Proteins in the conditioned medium of human Huh-7 hepatoma cells under DMSO vehicle (rows 1–283 of 1419)

Huh-7 is a human hepatocellular carcinoma line that keeps many liver functions, including secretion of plasma proteins. The culture medium conditioned by these cells was collected after vehicle (DMSO) treatment, and the proteins it contained were identified and quantified. The sample served as the untreated reference in a study of how the mushroom toxin alpha-amanitin alters what liver cells release.

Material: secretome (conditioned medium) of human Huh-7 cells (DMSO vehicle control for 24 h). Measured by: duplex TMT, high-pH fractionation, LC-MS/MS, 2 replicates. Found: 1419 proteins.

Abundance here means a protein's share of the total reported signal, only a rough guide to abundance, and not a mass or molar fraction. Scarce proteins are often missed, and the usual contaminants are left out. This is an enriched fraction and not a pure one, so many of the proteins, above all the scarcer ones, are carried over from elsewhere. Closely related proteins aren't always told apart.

1. Spectrin alpha chain, non-erythrocytic 1 (SPTAN1) — 1.4%, usual location: cytoplasm and cytoskeleton
2. Complement C3 (C3) — 1.2%, usual location: secreted and cell surface
3. Filamin-B (FLNB) — 1%, usual location: cytoplasm and cell cortex
4. Thrombospondin-1 (THBS1) — 0.95%, usual location: secreted and cell surface
5. Fatty acid synthase (FASN) — 0.9%, usual location: cytoplasm and melanosome
6. Fibronectin (FN1) — 0.85%, usual location: secreted and extracellular space
7. Heat shock protein HSP 90-alpha (HSP90AA1) — 0.73%, usual location: nucleus and cytoplasm
8. Actin, cytoplasmic 1 (ACTB) — 0.73%, usual location: cytoplasm and cytoskeleton
9. Elongation factor 2 (EEF2) — 0.7%, usual location: cytoplasm and nucleus
10. Filamin-A (FLNA) — 0.69%, usual location: cytoplasm and cell cortex
11. Vinculin (VCL) — 0.68%, usual location: cell membrane and cell junction
12. Spectrin beta chain, non-erythrocytic 1 (SPTBN1) — 0.67%, usual location: cytoplasm and cytoskeleton
13. Heat shock cognate 71 kDa protein (HSPA8) — 0.64%, usual location: cytoplasm and melanosome
14. Aldehyde dehydrogenase 1A1 (ALDH1A1) — 0.61%, usual location: cytoplasm and cytosol
15. Pyruvate kinase PKM (PKM) — 0.57%, usual location: cytoplasm and nucleus
16. Complement factor H (CFH) — 0.57%, usual location: secreted
17. Nucleolin (NCL) — 0.56%, usual location: nucleus and nucleolus
18. Keratin, type II cytoskeletal 8 (KRT8) — 0.54%, usual location: cytoplasm and nucleus
19. Fructose-bisphosphate aldolase A (ALDOA) — 0.54%, usual location: cytoplasm and myofibril
20. Heat shock 70 kDa protein 4 (HSPA4) — 0.54%, usual location: cytoplasm
21. Alpha-actinin-4 (ACTN4) — 0.52%, usual location: nucleus and cytoplasm
22. Nidogen-1 (NID1) — 0.52%, usual location: secreted and extracellular space
23. L-lactate dehydrogenase A chain (LDHA) — 0.5%, usual location: cytoplasm
24. Keratin, type I cytoskeletal 18 (KRT18) — 0.48%, usual location: nucleus and cytoplasm
25. Tropomyosin alpha-4 chain (TPM4) — 0.48%, usual location: cytoplasm and cytoskeleton
26. Transitional endoplasmic reticulum ATPase (VCP) — 0.46%, usual location: cytoplasm and cytosol
27. Apolipoprotein E (APOE) — 0.46%, usual location: secreted and extracellular space
28. Protein disulfide-isomerase (P4HB) — 0.46%, usual location: endoplasmic reticulum and melanosome
29. Vimentin (VIM) — 0.46%, usual location: cytoplasm and cytoskeleton
30. Endoplasmin (HSP90B1) — 0.44%, usual location: endoplasmic reticulum and sarcoplasmic reticulum lumen
31. Alanine--tRNA ligase, cytoplasmic (AARS1) — 0.43%, usual location: cytoplasm and nucleus
32. Alpha-enolase (ENO1) — 0.42%, usual location: cytoplasm and cell membrane
33. Talin-1 (TLN1) — 0.42%, usual location: cell projection and ruffle membrane
34. Prelamin-A/C (LMNA) — 0.39%, usual location: nucleus and nucleoplasm
35. Endoplasmic reticulum chaperone BiP (HSPA5) — 0.39%, usual location: endoplasmic reticulum and melanosome
36. Ribosome-binding protein 1 (RRBP1) — 0.37%, usual location: endoplasmic reticulum
37. Cytoplasmic dynein 1 heavy chain 1 (DYNC1H1) — 0.37%, usual location: cytoplasm and cytoskeleton
38. Triosephosphate isomerase (TPI1) — 0.37%, usual location: cytoplasm
39. Peroxiredoxin-1 (PRDX1) — 0.37%, usual location: cytoplasm and melanosome
40. T-complex protein 1 subunit theta (CCT8) — 0.36%, usual location: cytoplasm and cytoskeleton
41. Eukaryotic translation initiation factor 3 subunit A (EIF3A) — 0.35%, usual location: cytoplasm
42. Ezrin (EZR) — 0.35%, usual location: apical cell membrane and cell projection
43. Rab GDP dissociation inhibitor beta (GDI2) — 0.35%, usual location: cytoplasm and membrane
44. Protein disulfide-isomerase A3 (PDIA3) — 0.33%, usual location: endoplasmic reticulum and melanosome
45. Pigment epithelium-derived factor (SERPINF1) — 0.33%, usual location: secreted and melanosome
46. Hydroxymethylglutaryl-CoA synthase, cytoplasmic (HMGCS1) — 0.33%, usual location: cytoplasm
47. Dipeptidyl peptidase 3 (DPP3) — 0.32%, usual location: cytoplasm and cytosol
48. Cullin-associated NEDD8-dissociated protein 1 (CAND1) — 0.32%, usual location: cytoplasm and nucleus
49. T-complex protein 1 subunit delta (CCT4) — 0.32%, usual location: cytoplasm and melanosome
50. Heterogeneous nuclear ribonucleoproteins A2/B1 (HNRNPA2B1) — 0.32%, usual location: nucleus and nucleoplasm
51. Heat shock protein HSP 90-beta (HSP90AB1) — 0.31%, usual location: cytoplasm and melanosome
52. Protein disulfide-isomerase A4 (PDIA4) — 0.3%, usual location: endoplasmic reticulum and melanosome
53. Staphylococcal nuclease domain-containing protein 1 (SND1) — 0.29%, usual location: cytoplasm and nucleus
54. Clathrin heavy chain 1 (CLTC) — 0.29%, usual location: cytoplasmic vesicle membrane and membrane
55. ATP-citrate synthase (ACLY) — 0.29%, usual location: cytoplasm and cytosol
56. Adenylyl cyclase-associated protein 1 (CAP1) — 0.29%, usual location: cell membrane
57. Peptidyl-prolyl cis-trans isomerase A (PPIA) — 0.28%, usual location: cytoplasm and secreted
58. Cofilin-1 (CFL1) — 0.28%, usual location: nucleus and cytoplasm
59. Transforming growth factor-beta-induced protein ig-h3 (TGFBI) — 0.28%, usual location: secreted and extracellular space
60. Clusterin (CLU) — 0.28%, usual location: secreted and cytoplasm
61. Cochlin (COCH) — 0.27%, usual location: secreted and extracellular space
62. Eukaryotic initiation factor 4A-I (EIF4A1) — 0.27%, usual location: cytoplasm and perinuclear region
63. Poly [ADP-ribose] polymerase 1 (PARP1) — 0.27%, usual location: chromosome and nucleus
64. Phosphoserine aminotransferase (PSAT1) — 0.27%
65. Isocitrate dehydrogenase [NADP] cytoplasmic (IDH1) — 0.27%, usual location: cytoplasm and cytosol
66. WD repeat-containing protein 1 (WDR1) — 0.27%, usual location: cytoplasm and cytoskeleton
67. Glycogen phosphorylase, brain form (PYGB) — 0.27%
68. Angiotensinogen (AGT) — 0.27%, usual location: secreted
69. Alpha-1-acid glycoprotein 1 (ORM1) — 0.27%, usual location: secreted
70. Eukaryotic translation initiation factor 3 subunit B (EIF3B) — 0.26%, usual location: cytoplasm and stress granule
71. Putative elongation factor 1-alpha-like 3 (EEF1A1P5/EEF1A1) — 0.26%, usual location: cytoplasm
72. Heat shock protein 105 kDa (HSPH1) — 0.26%, usual location: cytoplasm
73. Aspartate aminotransferase, cytoplasmic (GOT1) — 0.26%, usual location: cytoplasm
74. Ubiquitin carboxyl-terminal hydrolase isozyme L1 (UCHL1) — 0.26%, usual location: cytoplasm and endoplasmic reticulum
75. Nucleophosmin (NPM1) — 0.26%, usual location: nucleus and nucleolus
76. Small ribosomal subunit protein RACK1 (RACK1) — 0.26%, usual location: cell membrane and cytoplasm
77. Tubulin alpha-1B chain (TUBA1B) — 0.26%, usual location: cytoplasm and cytoskeleton
78. Hepatoma-derived growth factor (HDGF) — 0.26%, usual location: nucleus and cytoplasm
79. Epididymis luminal protein 189 (DKFZp686J1372) — 0.26%
80. Threonine--tRNA ligase 1, cytoplasmic (TARS1) — 0.25%, usual location: cytoplasm
81. Glyceraldehyde-3-phosphate dehydrogenase (GAPDH) — 0.25%, usual location: cytoplasm and cytosol
82. Calreticulin (CALR) — 0.25%, usual location: endoplasmic reticulum and cytoplasm
83. Ceruloplasmin (CP) — 0.24%, usual location: secreted
84. Prosaposin (PSAP) — 0.24%, usual location: lysosome and secreted
85. Fibulin-1 (FBLN1) — 0.24%, usual location: secreted and extracellular space
86. Heterogeneous nuclear ribonucleoproteins C1/C2 (HNRNPC/HNRNPCL1) — 0.24%, usual location: nucleus
87. Cathepsin D (CTSD) — 0.24%, usual location: lysosome and melanosome
88. T-complex protein 1 subunit eta (CCT7) — 0.24%, usual location: cytoplasm
89. Peptidyl-prolyl cis-trans isomerase FKBP4 (FKBP4) — 0.24%, usual location: cytoplasm and cytosol
90. Nuclear migration protein nudC (NUDC) — 0.24%, usual location: cytoplasm and cytoskeleton
91. 60 kDa heat shock protein, mitochondrial (HSPD1) — 0.23%, usual location: mitochondrion
92. Ribonuclease inhibitor (RNH1) — 0.23%, usual location: cytoplasm and nucleus
93. Splicing factor, proline- and glutamine-rich (SFPQ) — 0.23%, usual location: nucleus and cytoplasm
94. Heterogeneous nuclear ribonucleoprotein D0 (HNRNPD) — 0.23%, usual location: nucleus and cytoplasm
95. Myristoylated alanine-rich C-kinase substrate (MARCKS) — 0.22%, usual location: cell membrane and cytoplasm
96. Polyadenylate-binding protein 1 (PABPC1/PABPC3) — 0.22%, usual location: cytoplasm and stress granule
97. Calsyntenin-1 (CLSTN1) — 0.22%, usual location: postsynaptic cell membrane and endoplasmic reticulum
98. Coatomer subunit alpha (COPA) — 0.22%, usual location: cytoplasm and Golgi
99. Dipeptidyl peptidase 1 (CTSC) — 0.22%, usual location: lysosome
100. Mannosyl-oligosaccharide 1,2-alpha-mannosidase IA (MAN1A1) — 0.22%, usual location: Golgi
101. Gamma-glutamyl hydrolase (GGH) — 0.22%, usual location: secreted and extracellular space
102. Glucose-6-phosphate isomerase (GPI) — 0.21%, usual location: cytoplasm and secreted
103. Proliferation-associated protein 2G4 (PA2G4) — 0.21%, usual location: cytoplasm and nucleus
104. Microtubule-associated protein 4 (MAP4) — 0.21%, usual location: cytoplasm and cytoskeleton
105. Lysozyme C (LYZ) — 0.21%, usual location: secreted
106. T-complex protein 1 subunit zeta (CCT6A) — 0.21%, usual location: cytoplasm
107. Elongation factor 1-gamma (EEF1G) — 0.21%
108. Plastin-3 (PLS3) — 0.21%, usual location: cytoplasm
109. 14-3-3 protein epsilon (YWHAE) — 0.21%, usual location: nucleus and cytoplasm
110. T-complex protein 1 subunit epsilon (CCT5) — 0.21%, usual location: cytoplasm and cytoskeleton
111. Ubiquitin-like modifier-activating enzyme 1 (UBA1) — 0.2%, usual location: cytoplasm and mitochondrion
112. Programmed cell death 6-interacting protein (PDCD6IP) — 0.2%, usual location: cytoplasm and cytosol
113. Serine-threonine kinase receptor-associated protein (STRAP) — 0.2%, usual location: cytoplasm and nucleus
114. Histone H1.5 (H1-5) — 0.2%, usual location: nucleus and chromosome
115. AP-2 complex subunit beta (AP2B1) — 0.2%, usual location: cell membrane and membrane
116. Transaldolase (TALDO1) — 0.2%, usual location: nucleus and cytoplasm
117. Bifunctional glutamate/proline--tRNA ligase (EPRS1) — 0.2%, usual location: cytoplasm and cytosol
118. Nestin (NES) — 0.2%
119. Importin subunit beta-1 (KPNB1) — 0.2%, usual location: cytoplasm and nucleus
120. Small ribosomal subunit protein uS3 (RPS3) — 0.19%, usual location: cytoplasm and nucleus
121. Plasminogen activator inhibitor 1 (SERPINE1) — 0.19%, usual location: secreted
122. Apoptosis-inducing factor 1, mitochondrial (AIFM1) — 0.19%, usual location: mitochondrion and cytoplasm
123. UDP-glucose 6-dehydrogenase (UGDH) — 0.19%
124. Cytosol aminopeptidase (LAP3) — 0.19%, usual location: cytoplasm
125. Tubulin beta chain (TUBB) — 0.19%, usual location: cytoplasm and cytoskeleton
126. Peptidyl-prolyl cis-trans isomerase B (PPIB) — 0.19%, usual location: virion and endoplasmic reticulum
127. Importin-5 (IPO5) — 0.19%, usual location: cytoplasm and nucleus
128. Glutathione synthetase (GSS) — 0.19%
129. Ubiquitin carboxyl-terminal hydrolase 14 (USP14) — 0.19%, usual location: cytoplasm and cell membrane
130. Nucleoside diphosphate kinase B (NME2) — 0.19%, usual location: cytoplasm and cell projection
131. Malate dehydrogenase, cytoplasmic (MDH1) — 0.19%, usual location: cytoplasm and cytosol
132. Heat shock 70 kDa protein 1B (HSPA1B/HSPA1A) — 0.19%, usual location: cytoplasm and cytoskeleton
133. Profilin-1 (PFN1) — 0.19%, usual location: cytoplasm and cytoskeleton
134. Aspartate--tRNA ligase, cytoplasmic (DARS1) — 0.19%, usual location: cytoplasm and cytosol
135. Glutathione S-transferase P (GSTP1) — 0.18%, usual location: cytoplasm and mitochondrion
136. Myosin-9 (MYH9) — 0.18%, usual location: cytoplasm and cytoskeleton
137. 10 kDa heat shock protein, mitochondrial (HSPE1) — 0.18%, usual location: mitochondrion
138. 6-phosphogluconate dehydrogenase, decarboxylating (PGD) — 0.18%, usual location: cytoplasm
139. Stress-induced-phosphoprotein 1 (STIP1) — 0.18%, usual location: cytoplasm and nucleus
140. 26S proteasome regulatory subunit 7 (PSMC2) — 0.18%, usual location: cytoplasm
141. Transketolase (TKT) — 0.18%
142. T-complex protein 1 subunit gamma (CCT3) — 0.18%, usual location: cytoplasm
143. Tubulin-specific chaperone A (TBCA) — 0.18%, usual location: cytoplasm and cytoskeleton
144. Proteasome subunit alpha type-1 (PSMA1) — 0.18%, usual location: cytoplasm and nucleus
145. F-actin-capping protein subunit beta (CAPZB) — 0.18%, usual location: cytoplasm and cytoskeleton
146. Plectin (PLEC) — 0.17%, usual location: cytoplasm and cytoskeleton
147. 14-3-3 protein gamma (YWHAG) — 0.17%, usual location: cytoplasm and cytosol
148. Exportin-2 (CSE1L) — 0.17%, usual location: cytoplasm and nucleus
149. Phosphoglycerate kinase 1 (PGK1) — 0.17%, usual location: cytoplasm and cytosol
150. Lysine--tRNA ligase (KARS1) — 0.17%, usual location: cytoplasm and cytosol
151. Calmodulin-3 (CALM3/CALM2/CALM1) — 0.17%, usual location: cytoplasm and cytoskeleton
152. Transcription intermediary factor 1-beta (TRIM28) — 0.17%, usual location: nucleus
153. Chloride intracellular channel protein 1 (CLIC1) — 0.16%, usual location: nucleus and cytoplasm
154. C-X-C motif chemokine 5 (CXCL5) — 0.16%, usual location: secreted
155. Proteasome subunit alpha type-6 (PSMA6) — 0.16%, usual location: cytoplasm and nucleus
156. Tumor necrosis factor receptor superfamily member 11B (TNFRSF11B) — 0.16%, usual location: secreted
157. Coronin-1C (CORO1C) — 0.16%, usual location: cell membrane and cell projection
158. Phosphatidylethanolamine-binding protein 1 (PEBP1) — 0.16%, usual location: cytoplasm
159. Glycine--tRNA ligase (GARS1) — 0.16%, usual location: cytoplasm and cell projection
160. Catenin alpha-1 (CTNNA1) — 0.16%, usual location: cytoplasm and cytoskeleton
161. Plasma serine protease inhibitor (SERPINA5) — 0.16%, usual location: secreted and extracellular space
162. Villin-1 (VIL1) — 0.16%, usual location: cytoplasm and cytoskeleton
163. Eukaryotic peptide chain release factor subunit 1 (ETF1) — 0.16%, usual location: cytoplasm
164. Splicing factor 3B subunit 3 (SF3B3) — 0.15%, usual location: nucleus
165. Protein arginine N-methyltransferase 1 (PRMT1) — 0.15%, usual location: nucleus and nucleoplasm
166. 26S proteasome non-ATPase regulatory subunit 2 (PSMD2) — 0.15%
167. Far upstream element-binding protein 2 (KHSRP) — 0.15%, usual location: nucleus and cytoplasm
168. Growth-regulated alpha protein (CXCL1) — 0.15%, usual location: secreted
169. Coatomer subunit gamma-1 (COPG1) — 0.15%, usual location: cytoplasm and Golgi
170. CCN family member 2 (CCN2) — 0.15%, usual location: secreted and extracellular space
171. Acidic leucine-rich nuclear phosphoprotein 32 family member A (ANP32A) — 0.15%, usual location: nucleus and cytoplasm
172. Eukaryotic translation initiation factor 3 subunit E (EIF3E) — 0.15%, usual location: cytoplasm and nucleus
173. Proteasome subunit alpha type-3 (PSMA3) — 0.15%, usual location: cytoplasm and nucleus
174. DNA damage-binding protein 1 (DDB1) — 0.15%, usual location: cytoplasm and nucleus
175. Lamin-B1 (LMNB1) — 0.14%, usual location: nucleus
176. Eukaryotic translation initiation factor 3 subunit I (EIF3I) — 0.14%, usual location: cytoplasm
177. Far upstream element-binding protein 1 (FUBP1) — 0.14%, usual location: nucleus
178. Plasma alpha-L-fucosidase (FUCA2) — 0.14%, usual location: secreted
179. Matrilin-3 (MATN3) — 0.14%, usual location: secreted
180. Proteasome subunit alpha type-4 (PSMA4) — 0.14%, usual location: cytoplasm and nucleus
181. Adenosylhomocysteinase (AHCY) — 0.14%, usual location: cytoplasm and melanosome
182. Bifunctional purine biosynthesis protein ATIC (ATIC) — 0.14%, usual location: cytoplasm and cytosol
183. Lupus La protein (SSB) — 0.14%, usual location: nucleus
184. GTP-binding nuclear protein Ran (RAN) — 0.14%, usual location: nucleus and cytoplasm
185. Histone-binding protein RBBP4 (RBBP4) — 0.14%, usual location: nucleus and chromosome
186. Malate dehydrogenase, mitochondrial (MDH2) — 0.14%, usual location: mitochondrion
187. SERPINE1 mRNA-binding protein 1 (SERBP1) — 0.14%, usual location: cytoplasm and nucleus
188. Small ribosomal subunit protein uS17 (RPS11) — 0.14%, usual location: cytoplasm and nucleus
189. FACT complex subunit SPT16 (SUPT16H) — 0.14%, usual location: nucleus and chromosome
190. Ras GTPase-activating-like protein IQGAP1 (IQGAP1) — 0.14%, usual location: cell membrane and nucleus
191. Glutathione reductase, mitochondrial (GSR) — 0.14%, usual location: mitochondrion and cytoplasm
192. Insulin-like growth factor-binding protein 3 (IGFBP3) — 0.14%, usual location: secreted and nucleus
193. Eukaryotic translation initiation factor 5B (EIF5B) — 0.14%, usual location: cytoplasm
194. Glutathione S-transferase omega-1 (GSTO1) — 0.14%, usual location: cytoplasm and cytosol
195. Thioredoxin reductase 1, cytoplasmic (TXNRD1) — 0.13%, usual location: cytoplasm and nucleus
196. Non-histone chromosomal protein HMG-14 (HMGN1) — 0.13%, usual location: nucleus and cytoplasm
197. T-complex protein 1 subunit alpha (TCP1) — 0.13%, usual location: cytoplasm and cytosol
198. Bifunctional phosphoribosylaminoimidazole carboxylase/phosphoribosylaminoimidazole succinocarboxamide synthetase (PAICS) — 0.13%
199. Fascin (FSCN1) — 0.13%, usual location: cytoplasm and cytosol
200. Eukaryotic translation initiation factor 3 subunit L (EIF3L) — 0.13%, usual location: cytoplasm
201. Histone H4 (H4C1) — 0.13%, usual location: nucleus and chromosome
202. Parkinson disease protein 7 (PARK7) — 0.13%, usual location: cell membrane and cytoplasm
203. NSFL1 cofactor p47 (NSFL1C) — 0.13%, usual location: nucleus and Golgi
204. Large ribosomal subunit protein uL10 (RPLP0/RPLP0P6) — 0.13%, usual location: nucleus and cytoplasm
205. UTP--glucose-1-phosphate uridylyltransferase (UGP2) — 0.13%, usual location: cytoplasm
206. Coatomer subunit delta (ARCN1) — 0.13%, usual location: cytoplasm and Golgi
207. Probable serine carboxypeptidase CPVL (CPVL) — 0.13%
208. Vacuolar protein sorting-associated protein 35 (VPS35) — 0.13%, usual location: cytoplasm and membrane
209. Large ribosomal subunit protein uL1 (RPL10A) — 0.13%, usual location: cytoplasm
210. Proprotein convertase subtilisin/kexin type 9 (PCSK9) — 0.13%, usual location: cytoplasm and secreted
211. Nuclear ubiquitous casein and cyclin-dependent kinase substrate 1 (NUCKS1) — 0.13%, usual location: nucleus and chromosome
212. RNA-binding protein 8A (RBM8A) — 0.13%, usual location: nucleus and cytoplasm
213. DNA repair nuclease/redox regulator APEX1 (APEX1) — 0.13%, usual location: nucleus and nucleolus
214. Eukaryotic peptide chain release factor GTP-binding subunit ERF3A (GSPT1) — 0.13%
215. EGF-containing fibulin-like extracellular matrix protein 1 (EFEMP1) — 0.12%, usual location: secreted and extracellular space
216. Histone H1.4 (H1-4/H1-3) — 0.12%, usual location: nucleus and chromosome
217. Basal cell adhesion molecule (BCAM) — 0.12%, usual location: cell membrane
218. LIM and SH3 domain protein 1 (LASP1) — 0.12%, usual location: cytoplasm and cell cortex
219. Glucosidase 2 subunit beta (PRKCSH) — 0.12%, usual location: endoplasmic reticulum
220. C-C motif chemokine 20 (CCL20) — 0.12%, usual location: secreted
221. Transgelin-2 (TAGLN2) — 0.12%
222. X-ray repair cross-complementing protein 5 (XRCC5) — 0.12%, usual location: nucleus and nucleolus
223. Importin-9 (IPO9) — 0.12%, usual location: cytoplasm and nucleus
224. DNA replication licensing factor MCM6 (MCM6) — 0.12%, usual location: nucleus and chromosome
225. Protein transport protein Sec31A (SEC31A) — 0.12%, usual location: cytoplasm and cytoplasmic vesicle
226. Cofilin-2 (CFL2) — 0.12%, usual location: nucleus and cytoplasm
227. Arginine--tRNA ligase, cytoplasmic (RARS1) — 0.12%, usual location: cytoplasm and cytosol
228. SUMO-activating enzyme subunit 2 (UBA2) — 0.12%, usual location: cytoplasm and nucleus
229. Insulin-like growth factor 2 (IGF2) — 0.12%, usual location: secreted
230. Ras-related protein Rab-1A (RAB1A) — 0.12%, usual location: Golgi and endoplasmic reticulum
231. Gamma-glutamylcyclotransferase (GGCT) — 0.12%
232. Heterogeneous nuclear ribonucleoprotein Q (SYNCRIP) — 0.12%, usual location: cytoplasm and microsome
233. Exportin-1 (XPO1) — 0.12%, usual location: cytoplasm and nucleus
234. High mobility group protein B1 (HMGB1/HMGB1P1) — 0.12%, usual location: nucleus and chromosome
235. Proteasome subunit beta type-2 (PSMB2) — 0.12%, usual location: cytoplasm and nucleus
236. Eukaryotic translation initiation factor 2 subunit 3 (EIF2S3/EIF2S3B) — 0.12%, usual location: cytoplasm and cytosol
237. Small ribosomal subunit protein eS12 (RPS12) — 0.12%, usual location: cytoplasm and nucleus
238. X-ray repair cross-complementing protein 6 (XRCC6) — 0.12%, usual location: nucleus and chromosome
239. Beta-hexosaminidase subunit beta (HEXB) — 0.12%, usual location: lysosome and cytoplasmic vesicle
240. Phosphoglucomutase-1 (PGM1) — 0.12%, usual location: cytoplasm
241. Proteasome activator complex subunit 1 (PSME1) — 0.12%
242. Heat shock protein beta-1 (HSPB1) — 0.12%, usual location: cytoplasm and nucleus
243. Proteasome subunit alpha type-7 (PSMA7) — 0.11%, usual location: cytoplasm and nucleus
244. Glycogen phosphorylase, liver form (PYGL) — 0.11%, usual location: cytoplasm and cytosol
245. UV excision repair protein RAD23 homolog B (RAD23B) — 0.11%, usual location: nucleus and cytoplasm
246. 26S proteasome regulatory subunit 8 (PSMC5) — 0.11%, usual location: cytoplasm and nucleus
247. FACT complex subunit SSRP1 (SSRP1) — 0.11%, usual location: nucleus and nucleolus
248. Ubiquitin-conjugating enzyme E2 L3 (UBE2L3/UBE2L5) — 0.11%, usual location: nucleus and cytoplasm
249. Neutral alpha-glucosidase AB (GANAB) — 0.11%, usual location: endoplasmic reticulum and Golgi
250. Paraspeckle component 1 (PSPC1) — 0.11%, usual location: nucleus and nucleolus
251. T-complex protein 1 subunit beta (CCT2) — 0.11%, usual location: cytoplasm
252. Importin-7 (IPO7) — 0.11%, usual location: cytoplasm and nucleus
253. Septin-7 (SEPTIN7) — 0.11%, usual location: cytoplasm and chromosome
254. Thioredoxin (TXN) — 0.11%, usual location: nucleus and cytoplasm
255. Complement factor I (CFI) — 0.11%, usual location: secreted and extracellular space
256. Cytochrome c (CYCS) — 0.11%, usual location: mitochondrion
257. Thioredoxin domain-containing protein 5 (TXNDC5) — 0.11%, usual location: endoplasmic reticulum
258. Heterogeneous nuclear ribonucleoprotein K (HNRNPK) — 0.11%, usual location: cytoplasm and nucleus
259. Testin (TES) — 0.11%, usual location: cytoplasm and cell junction
260. Nuclear autoantigenic sperm protein (NASP) — 0.11%, usual location: cytoplasm and nucleus
261. Proteasome subunit alpha type-2 (PSMA2) — 0.11%, usual location: cytoplasm and nucleus
262. Caldesmon (CALD1) — 0.11%, usual location: cytoplasm and cytoskeleton
263. Glucose-6-phosphate 1-dehydrogenase (G6PD) — 0.11%, usual location: cytoplasm and cytosol
264. Treacle protein (TCOF1) — 0.11%, usual location: nucleus and nucleolus
265. Heterogeneous nuclear ribonucleoprotein U (HNRNPU) — 0.11%, usual location: nucleus and chromosome
266. RuvB-like 1 (RUVBL1) — 0.11%, usual location: nucleus and nucleoplasm
267. 26S proteasome non-ATPase regulatory subunit 13 (PSMD13) — 0.11%
268. Autotaxin (ENPP2) — 0.11%, usual location: secreted
269. NPC intracellular cholesterol transporter 2 (NPC2) — 0.11%, usual location: secreted and endoplasmic reticulum
270. Early endosome antigen 1 (EEA1) — 0.11%, usual location: cytoplasm and early endosome membrane
271. RNA-binding protein FUS (FUS/TAF15) — 0.11%, usual location: nucleus
272. Cystathionine beta-synthase (CBS) — 0.11%, usual location: cytoplasm and nucleus
273. Probable ATP-dependent RNA helicase DDX17 (DDX17) — 0.11%, usual location: nucleus and nucleolus
274. Isoleucine--tRNA ligase, cytoplasmic (IARS1) — 0.11%, usual location: cytoplasm and cytosol
275. Splicing factor 3A subunit 1 (SF3A1) — 0.11%, usual location: nucleus
276. 26S proteasome regulatory subunit 10B (PSMC6) — 0.11%, usual location: cytoplasm and nucleus
277. Activator of 90 kDa heat shock protein ATPase homolog 1 (AHSA1) — 0.1%, usual location: cytoplasm and cytosol
278. Microtubule-associated protein 1B (MAP1B) — 0.1%, usual location: cytoplasm and cytoskeleton
279. Ubiquitin-conjugating enzyme E2 variant 2 (UBE2V2/UBE2V1) — 0.1%
280. Dihydropyrimidinase-related protein 2 (DPYSL2) — 0.1%, usual location: cytoplasm and cytosol
281. Translin (TSN) — 0.1%, usual location: cytoplasm and nucleus
282. Eukaryotic translation initiation factor 4B (EIF4B) — 0.1%
283. Protein SET (SET/SETSIP) — 0.1%, usual location: cytoplasm and cytosol

Classic hepatic and matrix secretory products such as complement C3, thrombospondin-1, fibronectin, complement factor H, apolipoprotein E and pigment epithelium-derived factor rank near the top. They sit beside abundant cytoplasmic proteins (spectrins, filamins, fatty acid synthase, HSP90, actin), which are likely released from damaged or dying cells, a common feature of conditioned-medium proteomes.